PADI2, Protein-arginine deiminase, Macaca fascicularis

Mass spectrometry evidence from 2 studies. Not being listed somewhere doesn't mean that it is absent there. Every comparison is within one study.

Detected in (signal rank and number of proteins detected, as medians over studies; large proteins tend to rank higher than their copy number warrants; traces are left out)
spinal cord	rank 98 of 5200 (1 study)
cerebral cortex	rank 340 of 5300 (1 study)

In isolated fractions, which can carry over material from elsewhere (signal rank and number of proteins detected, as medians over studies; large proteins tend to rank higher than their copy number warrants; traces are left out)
cerebral cortex, synaptosomes	rank 1300 of 7900 (1 study)